## OsJ_09304 (Protein kinase domain-containing protein) in Oryza sativa [A3ADU2]

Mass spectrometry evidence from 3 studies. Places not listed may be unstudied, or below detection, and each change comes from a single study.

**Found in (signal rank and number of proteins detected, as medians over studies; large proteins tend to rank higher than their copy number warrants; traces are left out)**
* leaf	rank 2800 of 7700 (2 studies, 1800 to 3800)
* seed	rank 2600 of 6000 (1 study)

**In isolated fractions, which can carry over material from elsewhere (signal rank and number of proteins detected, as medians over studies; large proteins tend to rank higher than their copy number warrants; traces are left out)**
* leaf, plasma membrane	rank 230 of 2000 (1 study)

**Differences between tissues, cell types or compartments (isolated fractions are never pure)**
* Oryza sativa; seed vs leaf: 1.7× lower (n=3)